**Mus musculus Phosphoserine aminotransferase (Psat1) (entries 1 to 260 of 521)**

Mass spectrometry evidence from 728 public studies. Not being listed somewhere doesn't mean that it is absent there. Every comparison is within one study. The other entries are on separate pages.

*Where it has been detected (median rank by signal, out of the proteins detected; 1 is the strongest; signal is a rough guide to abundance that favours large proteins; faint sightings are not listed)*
* lung adenocarcinoma cells | #65 of 5500 (1 study)
* neocortex | #85 of 5100 (1 study)
* AML12 cells | #81 of 4100 (3 studies, 67 to 88)
* CLU177 cells | #85 of 4100 (1 study)
* CT26 cells | #62 of 2100 (1 study)
* Ba/F3 cells | #110 of 4900 (3 studies, 38 to 120)
* ML-1 cells | #140 of 7000 (1 study)
* spinal cord neural stem cells | #120 of 5400 (1 study)
* IMG microglial cells | #170 of 7700 (2 studies, 170 to 180)
* BMA3.1A7 cells | #150 of 5500 (1 study)
* NIH-3T3 cells | #130 of 4100 (10 studies, middle half 110 to 190)
* midbrain | #150 of 5100 (1 study)
* cortical thymic epithelial cells | #110 of 2900 (1 study)
* pancreatic cancer organoids | #150 of 5100 (1 study)
* LM3 cells | #160 of 5800 (1 study)
* reprogrammed hepatocytes | #140 of 3800 (1 study)
* activated splenocytes | #160 of 5000 (1 study)
* cortical cultures (Mus musculus with Human alphaherpesvirus 1) | #150 of 4100 (1 study)
* C2C12 myoblasts | #98 of 1700 (1 study)
* Hoxb8-FL cells | #120 of 2600 (1 study)
* skin fibroblasts | #180 of 5400 (1 study)
* cortical cultures | #160 of 4200 (1 study)
* BV-2 cells | #200 of 6000 (5 studies, 140 to 360)
* C2C12 cells | #200 of 6100 (2 studies, 130 to 270)
* pluripotent stem cells | #220 of 7000 (1 study)
* KPK cells | #160 of 3700 (1 study)
* NCU10K cells | #160 of 3600 (1 study)
* head | #200 of 5800 (1 study)
* gastruloids | #190 of 5000 (1 study)
* B16-F10 cells | #240 of 7400 (1 study)
* mIMCD-3 cells | #200 of 5100 (2 studies, 92 to 310)
* small cell lung cancer cells | #220 of 5700 (1 study)
* cytotoxic T cells | #230 of 6600 (5 studies, 210 to 250)
* MutuDC cells | #230 of 6400 (1 study)
* LLC cells | #220 of 5500 (1 study)
* spinal cord stem cell cultures | #210 of 4900 (1 study)
* iKras PDAC cells | #210 of 5100 (1 study)
* lens fiber cells | #140 of 2300 (1 study)
* blood progenitor cells | #280 of 8300 (1 study)
* cancer-associated fibroblasts | #230 of 5500 (1 study)
* cultured microglia | #260 of 7000 (1 study)
* hematopoietic progenitor cells | #260 of 6600 (1 study)
* lymph node T cells | #260 of 7000 (1 study)
* pancreas | #220 of 4800 (4 studies, 130 to 340)
* immortalized macrophages | #190 of 3400 (2 studies, 130 to 240)
* NSC-34 cells | #260 of 6300 (1 study)
* peripheral nerve | #180 of 2900 (1 study)
* T-cell blasts | #210 of 4100 (1 study)
* MPC3 cells | #160 of 2500 (1 study)
* hippocampal slice culture | #150 of 1800 (1 study)
* Hoxb8 progenitor cells | #240 of 4800 (1 study)
* E0771 cells | #280 of 6000 (1 study)
* J774A.1 cells | #280 of 5900 (1 study)
* Th2 cells | #310 of 7200 (2 studies, 250 to 360)
* embryonic fibroblasts | #250 of 4800 (26 studies, middle half 190 to 320)
* RAW264.7 cells (Mus musculus with Streptococcus suis) | #200 of 2800 (1 study)
* TtT/GF cells | #170 of 2000 (1 study)
* fibroblasts | #300 of 6400 (2 studies)
* muscle satellite cells | #200 of 2700 (1 study)
* RAW264.7 cells | #240 of 3800 (6 studies, 150 to 1200)
* neuroblastoma tumor | #350 of 8200 (2 studies, 330 to 380)
* anterior presomitic mesoderm | #340 of 7500 (1 study)
* N9 microglia | #320 of 6300 (1 study)
* somites | #350 of 7500 (1 study)
* gonadal adipose tissue | #320 of 6400 (1 study)
* forebrain | #280 of 4700 (2 studies, 150 to 400)
* lymph node fibroblastic reticular cells | #210 of 2800 (1 study)
* embryonic stem cells | #290 of 4900 (26 studies, middle half 220 to 530)
* pancreatic cancer cells | #350 of 7100 (1 study)
* Neuro-2a cells | #300 of 5200 (4 studies, 180 to 570)
* lung tumor-derived cells | #180 of 1800 (1 study)
* pericytes | #310 of 5000 (1 study)
* blastocyst | #280 of 4200 (5 studies, 280 to 340)
* blood myeloid cells | #350 of 6000 (1 study)
* embryonic cerebral cortex | #360 of 6200 (2 studies, 330 to 390)
* retinal progenitor cells | #320 of 4700 (1 study)
* visceral adipose tissue | #370 of 6300 (2 studies, 210 to 540)
* neural stem cells | #290 of 3600 (4 studies, 110 to 500)
* spinal cord | #280 of 3300 (6 studies, 170 to 450)
* MEF cells | #350 of 5100 (1 study)
* Pfa1 cells | #320 of 4100 (1 study)
* corpus callosum | #360 of 5100 (2 studies, 330 to 400)
* embryo head | #440 of 7400 (1 study)
* posterior presomitic mesoderm | #440 of 7400 (1 study)
* embryo | #390 of 5700 (1 study)
* cortical projection neurons | #200 of 1400 (1 study)
* activated T cells | #250 of 2300 (1 study)
* Hepa 1-6 cells | #470 of 7800 (1 study)
* tenocytes | #420 of 6200 (1 study)
* CGR8 cells | #410 of 6000 (1 study)
* Pfa1 embryonic fibroblasts | #230 of 1900 (1 study)
* ventral tegmental area | #310 of 3200 (1 study)
* lineage-negative bone marrow cells | #350 of 4000 (1 study)
* bone marrow pro/pre-B cells | #360 of 4200 (1 study)
* mammary tumor cells | #290 of 2800 (2 studies, 100 to 490)
* cortico-hippocampal neurons | #340 of 3800 (1 study)
* MIN6 cells | #430 of 5600 (2 studies, 280 to 570)
* pancreatic epithelial cells | #420 of 5400 (1 study)
* kidney medullary cells | #380 of 4200 (1 study)
* astrocytes | #490 of 6800 (2 studies, 150 to 830)
* lens | #330 of 3100 (2 studies, 310 to 350)
* CD8+ T cells | #480 of 6500 (15 studies, middle half 280 to 1100)
* RIL-175 cells | #260 of 1900 (1 study)
* thymus | #540 of 7800 (3 studies, 350 to 560)
* prefrontal cortex | #460 of 5600 (4 studies, 400 to 520)
* striatum | #430 of 4700 (11 studies, middle half 350 to 590)
* spermatocytes | #530 of 7000 (1 study)
* neural progenitor cells | #310 of 2400 (3 studies, 170 to 510)
* brainstem | #450 of 5000 (2 studies, 420 to 490)
* cerebral cortex | #440 of 4400 (16 studies, middle half 330 to 650)
* paw skin | #550 of 6900 (2 studies, 520 to 580)
* lung fibroblasts | #570 of 7100 (1 study)
* B16 cells | #510 of 5600 (1 study)
* pre-B cells | #380 of 3000 (2 studies, 260 to 500)
* thalamus | #500 of 5200 (2 studies, 480 to 520)
* subcutaneous adipose tissue | #560 of 6200 (2 studies, 330 to 790)
* 3T3-L1 adipocytes | #390 of 3000 (1 study)
* C2C12 myotubes | #430 of 3700 (4 studies, 330 to 1000)
* cortical astrocytes | #450 of 3900 (2 studies, 240 to 660)
* suprachiasmatic nucleus | #280 of 1500 (1 study)
* epididymal white adipose tissue | #500 of 4800 (5 studies, 340 to 530)
* monocytic MDSCs | #320 of 1900 (1 study)
* back skin | #440 of 3600 (1 study)
* hippocampal neurons | #630 of 7300 (2 studies, 130 to 1100)
* immortalized bone marrow-derived macrophages | #500 of 4400 (5 studies, 130 to 870)
* AML cells | #560 of 5600 (1 study)
* cortex | #380 of 2500 (5 studies, 330 to 490)
* bone marrow inflammatory monocytes | #620 of 6700 (1 study)
* sciatic nerve | #560 of 5500 (6 studies, 240 to 1100)
* hepatoma cells | #720 of 8600 (1 study)
* spermatogonia | #600 of 5900 (2 studies, 530 to 670)
* brain | #530 of 4400 (45 studies, middle half 460 to 680)
* preMegE bone marrow progenitors | #520 of 4200 (1 study)
* morula | #400 of 2400 (4 studies, 290 to 480)
* activated B cells | #720 of 7800 (2 studies, 510 to 930)
* subcutaneous white adipose tissue | #650 of 6100 (3 studies, 490 to 1300)
* hippocampus | #540 of 4100 (47 studies, middle half 490 to 640)
* cortical neurons | #600 of 4900 (9 studies, middle half 580 to 780)
* bone marrow monocytes | #560 of 4100 (1 study)
* brain interstitial fluid | #200 of 510 (1 study)
* preosteoclasts | #660 of 5600 (1 study)
* tail tendon | #430 of 2300 (1 study)
* calvarial osteoblasts | #620 of 4800 (1 study)
* hematopoietic stem cells | #640 of 4900 (2 studies, 530 to 740)
* bEnd.3 cells | #670 of 5300 (2 studies, 410 to 920)
* hypothalamus | #580 of 3900 (9 studies, middle half 530 to 800)
* forebrain excitatory neurons | #630 of 4700 (1 study)
* intestinal organoids | #630 of 4600 (3 studies, 460 to 670)
* Y1 cells | #550 of 3400 (1 study)
* GT1-7 cells | #570 of 3700 (1 study)
* T cells | #740 of 6100 (3 studies, 260 to 920)
* Th17 cells | #640 of 4600 (2 studies, 240 to 1000)
* natural killer cells | #640 of 4600 (2 studies, 270 to 1000)
* cardiac outflow tract | #760 of 6200 (1 study)
* submandibular gland | #600 of 3900 (1 study)
* gonadal white adipocytes | #840 of 7600 (1 study)
* MH22a cells | #770 of 6300 (1 study)
* preCFU-E bone marrow progenitors | #650 of 4400 (1 study)
* mixed forebrain culture | #570 of 3300 (1 study)
* frontal cortex | #660 of 4200 (3 studies, 450 to 800)
* forepaw | #600 of 3500 (1 study)
* hepatocytes | #700 of 4700 (2 studies, 340 to 1100)
* fetal liver HSPCs | #640 of 3800 (1 study)
* primary myoblasts | #740 of 5000 (2 studies, 400 to 1100)
* spinal cord macrophages | #970 of 8400 (1 study)
* cerebellum | #630 of 3500 (12 studies, middle half 540 to 850)
* reticulocytes | #470 of 2000 (1 study)
* cortical neurons (Mus musculus with West Nile virus) | #740 of 4800 (1 study)
* neural retina | #850 of 6200 (2 studies, 680 to 1000)
* nucleus accumbens | #450 of 1700 (4 studies, 340 to 520)
* ventral mesencephalon | #420 of 1500 (1 study)
* MC3T3 cells | #250 of 480 (1 study)
* dorsal root ganglion | #1000 of 7900 (3 studies, 930 to 1100)
* cochlea | #410 of 1300 (1 study)
* leukemia stem cells | #900 of 6100 (2 studies, 390 to 1400)
* CD4+ T cells | #940 of 6600 (8 studies, middle half 450 to 1200)
* gonadal white adipose tissue | #380 of 1000 (1 study)
* motor cortex | #540 of 2100 (1 study)
* Paneth cells (Mus musculus with Salmonella enterica) | #810 of 4600 (1 study)
* EpH4 cells | #510 of 1800 (1 study)
* microglia | #910 of 5600 (10 studies, middle half 780 to 1300)
* testis | #910 of 5500 (8 studies, middle half 640 to 1100)
* cortical GFP-negative cells | #780 of 3900 (2 studies, 710 to 860)
* olfactory bulb | #760 of 3600 (3 studies, 200 to 1700)
* saliva | #660 of 2700 (1 study)
* caudate putamen | #480 of 1500 (1 study)
* dentate gyrus | #780 of 3800 (2 studies, 720 to 850)
* γδT17 cells | #1000 of 6100 (1 study)
* medial forebrain bundle | #500 of 1500 (1 study)
* blood plasma | #640 of 2400 (1 study)
* inhibitory forebrain neurons | #800 of 3800 (1 study)
* Paneth cells | #890 of 4600 (1 study)
* bone marrow-derived macrophages | #870 of 4300 (12 studies, middle half 730 to 1000)
* retina | #740 of 3100 (15 studies, middle half 610 to 800)
* osteoclasts | #800 of 3400 (1 study)
* hepatocellular carcinoma tumor | #460 of 1100 (1 study)
* prostate | #770 of 3100 (2 studies, 540 to 1000)
* cornea | #440 of 1000 (2 studies, 410 to 480)
* Hoxb8-derived macrophages | #1000 of 5100 (2 studies, 980 to 1000)
* cornea (Mus musculus with Homo sapiens) | #400 of 830 (1 study)
* Purkinje cells | #730 of 2600 (1 study)
* primary neurons | #1000 of 5000 (2 studies, 600 to 1400)
* 8-cell embryo | #710 of 2400 (3 studies, 620 to 800)
* lung tumor | #1000 of 5000 (2 studies, 570 to 1500)
* sublingual gland | #920 of 3900 (1 study)
* activated CD4+ T cells | #1000 of 4600 (2 studies, 810 to 1200)
* medial prefrontal cortex | #740 of 2400 (1 study)
* bone marrow | #1000 of 4400 (4 studies, 630 to 1300)
* skin | #790 of 2600 (4 studies, 640 to 1400)
* forearm bone | #1300 of 6400 (1 study)
* bone marrow stromal cells | #460 of 800 (1 study)
* Hoxb8-derived neutrophils | #1000 of 3900 (1 study)
* stomach | #1500 of 7700 (3 studies, 1000 to 1900)
* granulosa cells | #970 of 3200 (1 study)
* spleen | #1400 of 6600 (11 studies, middle half 1200 to 1700)
* hippocampal CA pyramidal cell layer | #1100 of 3800 (1 study)
* induced regulatory T cells | #1100 of 3800 (1 study)
* macrophages | #1300 of 5500 (2 studies, 1200 to 1500)
* peritoneal mast cells | #1200 of 4700 (1 study)
* muscle stem cells | #1400 of 5900 (2 studies, 440 to 2400)
* pancreatic islets | #1400 of 5900 (5 studies, 1400 to 3000)
* cardiac endothelial cells | #860 of 2100 (1 study)
* calvaria | #1300 of 4600 (1 study)
* spleen T cells | #1100 of 3300 (1 study)
* kidney cortex | #800 of 1800 (1 study)
* ear dermis | #840 of 2000 (1 study)
* pelvis | #1500 of 6100 (1 study)
* dentate gyrus granule cell layer | #1200 of 3700 (1 study)
* ascites | #740 of 1500 (2 studies, 740 to 750)
* femur | #1500 of 6200 (1 study)
* sperm | #1300 of 4200 (3 studies, 990 to 1700)
* hippocampal graft (Homo sapiens with Mus musculus) | #1800 of 7600 (1 study)
* orthotopic ovarian tumor | #630 of 930 (1 study)
* cecal submucosal edema | #950 of 2100 (1 study)
* podocytes | #1800 of 7400 (1 study)
* kidney (Mus musculus with Mouse kidney parvovirus) | #980 of 2100 (1 study)
* adipose tissue | #1700 of 6500 (1 study)
* synovial fluid | #960 of 2000 (1 study)
* tear fluid | #790 of 1300 (2 studies, 710 to 870)
* back skin dermis | #960 of 1900 (1 study)
* LSK hematopoietic stem and progenitor cells | #870 of 1500 (1 study)
* colon (Mus musculus with Citrobacter rodentium) | #1600 of 4700 (1 study)
* large intestine | #2000 of 7300 (1 study)
* naive CD8+ T cells | #1600 of 4700 (2 studies, 1400 to 1800)
* cerebrospinal fluid | #1100 of 1900 (3 studies, 1000 to 1100)
* spleen B cells | #1900 of 5900 (2 studies, 1800 to 1900)
* kidney | #1900 of 5800 (18 studies, middle half 1500 to 2300)
* diaphragm | #1900 of 6100 (1 study)
* bone marrow neutrophils | #1500 of 3700 (4 studies, 220 to 2600)
* lung neutrophils | #1600 of 4000 (2 studies, 1500 to 1600)
* splenic CD4+ T cells | #1000 of 1700 (1 study)
* lung | #2000 of 6300 (14 studies, middle half 1300 to 2700)
* cultured hippocampal neurons | #1700 of 4400 (1 study)
* bone marrow-derived dendritic cells | #1500 of 3200 (1 study)
* brain endothelial cells | #1900 of 4900 (4 studies, 1100 to 2400)
* alveolar type 2 cells | #1700 of 3700 (1 study)
* ovary | #2300 of 6900 (2 studies, 1900 to 2700)
* pulmonary artery smooth muscle cells | #1300 of 2200 (1 study)
* kidney tubules | #2200 of 6100 (2 studies, 1900 to 2400)
* circle of Willis | #1800 of 4000 (1 study)